ARHGEF5, Rho guanine nucleotide exchange factor 5, Sus scrofa

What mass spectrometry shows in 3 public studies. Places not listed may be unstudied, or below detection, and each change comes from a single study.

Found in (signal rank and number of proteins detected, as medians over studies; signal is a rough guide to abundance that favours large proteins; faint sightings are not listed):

* pancreatic ductal organoids | no. 3000 of 8300 (1 study)
* anterior pituitary cells | no. 3600 of 6400 (1 study)
* pancreas | no. 3800 of 6900 (1 study)